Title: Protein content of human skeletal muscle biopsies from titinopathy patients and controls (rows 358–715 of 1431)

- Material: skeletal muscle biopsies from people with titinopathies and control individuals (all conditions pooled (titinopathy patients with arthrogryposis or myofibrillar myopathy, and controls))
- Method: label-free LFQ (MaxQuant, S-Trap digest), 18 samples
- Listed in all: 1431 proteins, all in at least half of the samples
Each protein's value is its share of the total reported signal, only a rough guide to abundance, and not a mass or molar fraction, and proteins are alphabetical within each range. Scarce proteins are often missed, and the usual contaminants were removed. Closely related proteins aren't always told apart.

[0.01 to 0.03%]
symbol	description
AAMDC	Mth938 domain-containing protein
ACADS	Short-chain specific acyl-CoA dehydrogenase, mitochondrial
ACO1	Cytoplasmic aconitate hydratase
ACTR1A	Alpha-centractin
ADPRHL1	Inactive ADP-ribosyltransferase ARH2
ADSL	Adenylosuccinate lyase
AGT	Angiotensinogen
AHNAK	Neuroblast differentiation-associated protein AHNAK
AHSG	Alpha-2-HS-glycoprotein
AK3	GTP:AMP phosphotransferase AK3, mitochondrial
AKR1A1	Aldo-keto reductase family 1 member A1
ALDH1A1	Aldehyde dehydrogenase 1A1
ALDH2	Aldehyde dehydrogenase, mitochondrial
ALDH4A1	Delta-1-pyrroline-5-carboxylate dehydrogenase, mitochondrial
ANK1	Ankyrin-1
ANXA7	Annexin A7
APCS	Serum amyloid P-component
APEH	Acylamino-acid-releasing enzyme
ARF1/ARF3	ADP-ribosylation factor 1
ATP1A2	Sodium/potassium-transporting ATPase subunit alpha-2
ATP5F1EP2/ATP5F1E	ATP synthase subunit epsilon-like protein, mitochondrial
ATP5IF1	ATPase inhibitor, mitochondrial
ATP5MK	ATP synthase F(0) complex subunit k, mitochondrial
ATP5PD	ATP synthase peripheral stalk subunit d, mitochondrial
BAG3	BAG family molecular chaperone regulator 3
C1QBP	Complement component 1 Q subcomponent-binding protein, mitochondrial
CACNA2D1	Voltage-dependent calcium channel subunit alpha-2/delta-1
CALR	Calreticulin
CAMK2A	Calcium/calmodulin-dependent protein kinase type II subunit alpha
CAMK2D	Calcium/calmodulin-dependent protein kinase type II subunit delta
CAP2	Adenylyl cyclase-associated protein 2
CAPN1	Calpain-1 catalytic subunit
CAPN2	Calpain-2 catalytic subunit
CAPN3	Calpain-3
CAPNS1	Calpain small subunit 1
CAV1	Caveolin-1
CBR1	Carbonyl reductase [NADPH] 1
CCT2	T-complex protein 1 subunit beta
CCT3	T-complex protein 1 subunit gamma
CCT4	T-complex protein 1 subunit delta
CCT6A	T-complex protein 1 subunit zeta
CD36	Platelet glycoprotein 4
CDH13	Cadherin-13
CHCHD3	MICOS complex subunit MIC19
CISD1	CDGSH iron-sulfur domain-containing protein 1
CLTC	Clathrin heavy chain 1
CLU	Clusterin
COL14A1	Collagen alpha-1(XIV) chain
COL15A1	Collagen alpha-1(XV) chain
COL4A2	Collagen alpha-2(IV) chain
COQ9	Ubiquinone biosynthesis protein COQ9, mitochondrial
CORO6	Coronin-6
COX5A	Cytochrome c oxidase subunit 5A, mitochondrial
COX6B1	Cytochrome c oxidase subunit 6B1
CSE1L	Exportin-2
CSTB	Cystatin-B
CTSD	Cathepsin D
DCXR	L-xylulose reductase
DLST	Dihydrolipoyllysine-residue succinyltransferase component of 2-oxoglutarate dehydrogenase complex, mitochondrial
DPT	Dermatopontin
DPYSL3	Dihydropyrimidinase-related protein 3
DYNC1H1	Cytoplasmic dynein 1 heavy chain 1
ECHS1	Enoyl-CoA hydratase, mitochondrial
ECI1	Enoyl-CoA delta isomerase 1, mitochondrial
EEF1A1/EEF1A1P5	Elongation factor 1-alpha 1
EEF1D	Elongation factor 1-delta
EHBP1L1	EH domain-binding protein 1-like protein 1
EHD2	EH domain-containing protein 2
EIF4A2	Eukaryotic initiation factor 4A-II
EPHX1	Epoxide hydrolase 1
ETFB	Electron transfer flavoprotein subunit beta
F13A1	Coagulation factor XIII A chain
FABP5	Fatty acid-binding protein 5
FBN1	Fibrillin-1
FIS1	Mitochondrial fission 1 protein
FN1	Fibronectin
GBE1	1,4-alpha-glucan-branching enzyme
GDI2	Rab GDP dissociation inhibitor beta
GLO1	Lactoylglutathione lyase
GPS1	COP9 signalosome complex subunit 1
GSTM3	Glutathione S-transferase Mu 3
GSTO1	Glutathione S-transferase omega-1
H2AZ2/H2AZ1	Histone H2A.V
HAGH	Hydroxyacylglutathione hydrolase, mitochondrial
HNRNPA2B1	Heterogeneous nuclear ribonucleoproteins A2/B1
HRC	Sarcoplasmic reticulum histidine-rich calcium-binding protein
HSP90AA1	Heat shock protein HSP 90-alpha
HSPA5	Endoplasmic reticulum chaperone BiP
HSPA9	Stress-70 protein, mitochondrial
HSPE1	10 kDa heat shock protein, mitochondrial
IARS2	Isoleucine--tRNA ligase, mitochondrial
IDH3A	Isocitrate dehydrogenase [NAD] subunit alpha, mitochondrial
IDI2	Isopentenyl-diphosphate delta-isomerase 2
IGHG4	Immunoglobulin heavy constant gamma 4
IGHM	Immunoglobulin heavy constant mu
IGKV3-20/IGKV3D-20	Immunoglobulin kappa variable 3-20
JSRP1	Junctional sarcoplasmic reticulum protein 1
KNG1	Kininogen-1
MACROH2A1	Core histone macro-H2A.1
MAOB	Amine oxidase [flavin-containing] B
MAP2	Microtubule-associated protein 2
MAP4	Microtubule-associated protein 4
MPI	Mannose-6-phosphate isomerase
MPST	3-mercaptopyruvate sulfurtransferase
MSN	Moesin
MTCH2	Mitochondrial carrier homolog 2
MTX2	Metaxin-2
MYBPH	Myosin-binding protein H
MYH3	Myosin-3
MYH9	Myosin-9
MYL12A/MYL12B	Myosin regulatory light chain 12A
MYPN	Myopalladin
NACA	Nascent polypeptide-associated complex subunit alpha, muscle-specific form
NCL	Nucleolin
NDUFA12	NADH dehydrogenase [ubiquinone] 1 alpha subcomplex subunit 12
NDUFA13	NADH dehydrogenase [ubiquinone] 1 alpha subcomplex subunit 13
NDUFA2	NADH dehydrogenase [ubiquinone] 1 alpha subcomplex subunit 2
NDUFA4	Cytochrome c oxidase subunit NDUFA4
NDUFA6	NADH dehydrogenase [ubiquinone] 1 alpha subcomplex subunit 6
NDUFB10	NADH dehydrogenase [ubiquinone] 1 beta subcomplex subunit 10
NDUFB4	NADH dehydrogenase [ubiquinone] 1 beta subcomplex subunit 4
NDUFB9	NADH dehydrogenase [ubiquinone] 1 beta subcomplex subunit 9
NDUFS4	NADH dehydrogenase [ubiquinone] iron-sulfur protein 4, mitochondrial
NDUFS6	NADH dehydrogenase [ubiquinone] iron-sulfur protein 6, mitochondrial
NDUFS7	NADH dehydrogenase [ubiquinone] iron-sulfur protein 7, mitochondrial
NDUFV2	NADH dehydrogenase [ubiquinone] flavoprotein 2, mitochondrial
NES	Nestin
NME2/NME2P1	Nucleoside diphosphate kinase B
NPM1	Nucleophosmin
NUTF2	Nuclear transport factor 2
OLFML1	Olfactomedin-like protein 1
ORM1	Alpha-1-acid glycoprotein 1
PACSIN3	Protein kinase C and casein kinase substrate in neurons protein 3
PCYOX1	Prenylcysteine oxidase 1
PDLIM7	PDZ and LIM domain protein 7
PGAM1	Phosphoglycerate mutase 1
PGD	6-phosphogluconate dehydrogenase, decarboxylating
PGM5	Phosphoglucomutase-like protein 5
PHB1	Prohibitin 1
PLIN3	Perilipin-3
PPP1CB	Serine/threonine-protein phosphatase PP1-beta catalytic subunit
PPP2CA/PPP2CB	Serine/threonine-protein phosphatase 2A catalytic subunit alpha isoform
PRDX5	Peroxiredoxin-5, mitochondrial
PRELP	Prolargin
PRKAR2A	cAMP-dependent protein kinase type II-alpha regulatory subunit
PSMA2	Proteasome subunit alpha type-2
PSMA5	Proteasome subunit alpha type-5
PSMA7	Proteasome subunit alpha type-7
PSMB2	Proteasome subunit beta type-2
PSMB3	Proteasome subunit beta type-3
PSMB6	Proteasome subunit beta type-6
PSMC6	26S proteasome regulatory subunit 10B
PSMD1	26S proteasome non-ATPase regulatory subunit 1
PSMD11	26S proteasome non-ATPase regulatory subunit 11
PTGES2	Prostaglandin E synthase 2
QDPR	Dihydropteridine reductase
RAB10	Ras-related protein Rab-10
RAB6A	Ras-related protein Rab-6A
RACK1	Small ribosomal subunit protein RACK1
RAN	GTP-binding nuclear protein Ran
RAP1B/RAP1A/RAP1BL	Ras-related protein Rap-1b
RCN1	Reticulocalbin-1
RNH1	Ribonuclease inhibitor
RPL31	Large ribosomal subunit protein eL31
RPN2	Dolichyl-diphosphooligosaccharide--protein glycosyltransferase subunit 2
RPS13	Small ribosomal subunit protein uS15
SERPINA3	Alpha-1-antichymotrypsin
SERPINB1	Leukocyte elastase inhibitor
SERPINC1	Antithrombin-III
SERPING1	Plasma protease C1 inhibitor
SGCB	Beta-sarcoglycan
SLC25A12	Electrogenic aspartate/glutamate antiporter SLC25A12, mitochondrial
SPTBN1	Spectrin beta chain, non-erythrocytic 1
ST13/ST13P4/ST13P5	Hsc70-interacting protein
STBD1	Starch-binding domain-containing protein 1
SUCLA2	Succinate--CoA ligase [ADP-forming] subunit beta, mitochondrial
SUCLG1	Succinate--CoA ligase [ADP/GDP-forming] subunit alpha, mitochondrial
SYNE2	Nesprin-2
SYNPO	Synaptopodin
TAGLN2	Transgelin-2
TGFBI	Transforming growth factor-beta-induced protein ig-h3
TLN1	Talin-1
TMEM14C	Transmembrane protein 14C
TMEM38A	Trimeric intracellular cation channel type A
TNNC2	Troponin C, skeletal muscle
TPPP3	Tubulin polymerization-promoting protein family member 3
TWF2	Twinfilin-2
UBA2	SUMO-activating enzyme subunit 2
UBR4	E3 ubiquitin-protein ligase UBR4
UNC45B	Protein unc-45 homolog B
UQCRQ	Cytochrome b-c1 complex subunit 8
USP5	Ubiquitin carboxyl-terminal hydrolase 5
USP9X/USP9Y	Ubiquitin carboxyl-terminal hydrolase 9X
VTN	Vitronectin
XIRP2	Xin actin-binding repeat-containing protein 2
YBX3	Y-box-binding protein 3
YWHAB	14-3-3 protein beta/alpha
YWHAZ	14-3-3 protein zeta/delta

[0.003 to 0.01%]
gene	protein name
A1BG	Alpha-1B-glycoprotein
AARS1	Alanine--tRNA ligase, cytoplasmic
ACP1	Low molecular weight phosphotyrosine protein phosphatase
ADH1B	All-trans-retinol dehydrogenase [NAD(+)] ADH1B
ADH5	Alcohol dehydrogenase class-3
ADIPOQ	Adiponectin
AHCY	Adenosylhomocysteinase
AK2	Adenylate kinase 2, mitochondrial
ALAD	Delta-aminolevulinic acid dehydratase
ALDH5A1	Succinate-semialdehyde dehydrogenase, mitochondrial
ALDH7A1	Alpha-aminoadipic semialdehyde dehydrogenase
ALDH9A1	4-trimethylaminobutyraldehyde dehydrogenase
ANXA11	Annexin A11
AOC3	Amine oxidase [copper-containing] 3
APOH	Beta-2-glycoprotein 1
ATP1B1	Sodium/potassium-transporting ATPase subunit beta-1
AZGP1	Zinc-alpha-2-glycoprotein
BAZ1B	Tyrosine-protein kinase BAZ1B
BCL2L13	Bcl-2-like protein 13
BGN	Biglycan
BPGM	Bisphosphoglycerate mutase
C7	Complement component C7
CAND2	Cullin-associated NEDD8-dissociated protein 2
CANX	Calnexin
CAVIN4	Caveolae-associated protein 4
CCT5	T-complex protein 1 subunit epsilon
CDC37	Hsp90 co-chaperone Cdc37
CDC42	Cell division control protein 42 homolog
CELF2	CUGBP Elav-like family member 2
CIRBP	Cold-inducible RNA-binding protein
COL18A1	Collagen alpha-1(XVIII) chain
COPS3	COP9 signalosome complex subunit 3
COX5B	Cytochrome c oxidase subunit 5B, mitochondrial
CP	Ceruloplasmin
CPT1B	Carnitine O-palmitoyltransferase 1, muscle isoform
CRYZ	Quinone oxidoreductase
CZIB	CXXC motif containing zinc binding protein
DDB1	DNA damage-binding protein 1
DDT/DDTL	D-dopachrome decarboxylase
DDX1	ATP-dependent RNA helicase DDX1
DNAJA2	DnaJ homolog subfamily A member 2
DNAJA4	DnaJ homolog subfamily A member 4
DNAJB4	DnaJ homolog subfamily B member 4
DPYSL2	Dihydropyrimidinase-related protein 2
DUSP3	Dual specificity protein phosphatase 3
ECI2	Enoyl-CoA delta isomerase 2
EEF1B2	Elongation factor 1-beta
EIF2S1	Eukaryotic translation initiation factor 2 subunit 1
EIF4H	Eukaryotic translation initiation factor 4H
ERLIN2	Erlin-2
ETFDH	Electron transfer flavoprotein-ubiquinone oxidoreductase, mitochondrial
FAM162A	Protein FAM162A
FLNA	Filamin-A
FMN2	Formin-2
FSIP2	Fibrous sheath-interacting protein 2
GANAB	Neutral alpha-glucosidase AB
GPT	Alanine aminotransferase 1
GSR	Glutathione reductase, mitochondrial
H2AX/H2AC1/H2AC21	Histone H2AX
HEBP2	Heme-binding protein 2
HIBADH	3-hydroxyisobutyrate dehydrogenase, mitochondrial
HK1	Hexokinase-1
HNRNPA1/HNRNPA1L3/HNRNPA1L2	Heterogeneous nuclear ribonucleoprotein A1
HNRNPD	Heterogeneous nuclear ribonucleoprotein D0
HSD17B10	3-hydroxyacyl-CoA dehydrogenase type-2
HSP90B1	Endoplasmin
HSPA4	Heat shock 70 kDa protein 4
HSPB3	Heat shock protein beta-3
HSPB8	Heat shock protein beta-8
IGHG3	Immunoglobulin heavy constant gamma 3
IGKV2-28/IGKV2-40/IGKV2D-28/…	Immunoglobulin kappa variable 2-28
IGLL5/IGLC1	Immunoglobulin lambda-like polypeptide 5
IMPA1	Inositol monophosphatase 1
IPO5	Importin-5
ITGB1	Integrin beta-1
JPH2	Junctophilin-2
KPNA4	Importin subunit alpha-3
LANCL1	Glutathione S-transferase LANCL1
LRPAP1	Alpha-2-macroglobulin receptor-associated protein
MCU	Calcium uniporter protein, mitochondrial
ME1	NADP-dependent malic enzyme
MICOS13	MICOS complex subunit MIC13
MPC1	Mitochondrial pyruvate carrier 1
MYH14	Myosin-14
MYLK2	Myosin light chain kinase 2, skeletal/cardiac muscle
NAP1L4	Nucleosome assembly protein 1-like 4
NDUFA5	NADH dehydrogenase [ubiquinone] 1 alpha subcomplex subunit 5
NDUFB3	NADH dehydrogenase [ubiquinone] 1 beta subcomplex subunit 3
NDUFC2/NDUFC2-KCTD14	NADH dehydrogenase [ubiquinone] 1 subunit C2
NDUFS5	NADH dehydrogenase [ubiquinone] iron-sulfur protein 5
NDUFS8	NADH dehydrogenase [ubiquinone] iron-sulfur protein 8, mitochondrial
NEXN	Nexilin
NIPSNAP3B	Protein NipSnap homolog 3B
NSFL1C	NSFL1 cofactor p47
ORM2	Alpha-1-acid glycoprotein 2
OTUB1	Ubiquitin thioesterase OTUB1
PDHX	Pyruvate dehydrogenase protein X component, mitochondrial
PDIA6	Protein disulfide-isomerase A6
PRKCSH	Glucosidase 2 subunit beta
PSMA1	Proteasome subunit alpha type-1
PSMA3	Proteasome subunit alpha type-3
PSMA6	Proteasome subunit alpha type-6
PSMB1	Proteasome subunit beta type-1
PSMB4	Proteasome subunit beta type-4
PSMB5	Proteasome subunit beta type-5
PSMC3	26S proteasome regulatory subunit 6A
PSMD3	26S proteasome non-ATPase regulatory subunit 3
PSMD6	26S proteasome non-ATPase regulatory subunit 6
PTGR2	Prostaglandin reductase 2
PURA	Transcriptional activator protein Pur-alpha
RAC1/RAC2/RAC3	Ras-related C3 botulinum toxin substrate 1
RAD23B	UV excision repair protein RAD23 homolog B
REEP5	Receptor expression-enhancing protein 5
RHOA	Transforming protein RhoA
RPL22	Large ribosomal subunit protein eL22
RPL27	Large ribosomal subunit protein eL27
RPL8	Large ribosomal subunit protein uL2
RPN1	Dolichyl-diphosphooligosaccharide--protein glycosyltransferase subunit 1
RPS10/RPS10P5	Small ribosomal subunit protein eS10
RPS17	Small ribosomal subunit protein eS17
RPS19	Small ribosomal subunit protein eS19
RPS20	Small ribosomal subunit protein uS10
RPS28	Small ribosomal subunit protein eS28
RPS3	Small ribosomal subunit protein uS3
RPS3A	Small ribosomal subunit protein eS1
RPS7	Small ribosomal subunit protein eS7
RPS8	Small ribosomal subunit protein eS8
RPSA/RPSA2	Small ribosomal subunit protein uS2
RTCB	RNA-splicing ligase RtcB homolog
S100A13	Protein S100-A13
S100A4	Protein S100-A4
SAR1B	Small COPII coat GTPase SAR1B
SCCPDH	Saccharopine dehydrogenase-like oxidoreductase
SERPINB6	Serpin B6
SGCA	Alpha-sarcoglycan
SGCG	Gamma-sarcoglycan
SLC44A2	Choline transporter-like protein 2
SLMAP	Sarcolemmal membrane-associated protein
SMTNL1	Smoothelin-like protein 1
SNTA1	Alpha-1-syntrophin
STOM	Stomatin
SYNCRIP	Heterogeneous nuclear ribonucleoprotein Q
TAGLN	Transgelin
THBS4	Thrombospondin-4
TMEM205	Transmembrane protein 205
TMOD1	Tropomodulin-1
TMT1A	Thiol S-methyltransferase TMT1A
TPP1	Tripeptidyl-peptidase 1
TPSB2/TPSAB1	Tryptase beta-2
TPT1	Translationally-controlled tumor protein
TST	Thiosulfate sulfurtransferase
TXLNB	Beta-taxilin
TXNL1	Thioredoxin-like protein 1
UBE2D3/UBE2D2	Ubiquitin-conjugating enzyme E2 D3
UBE2N/UBE2NL	Ubiquitin-conjugating enzyme E2 N
UCHL1	Ubiquitin carboxyl-terminal hydrolase isozyme L1
USP14	Ubiquitin carboxyl-terminal hydrolase 14
VAPA	Vesicle-associated membrane protein-associated protein A
VAPB	Vesicle-associated membrane protein-associated protein B/C
WARS1	Tryptophan--tRNA ligase, cytoplasmic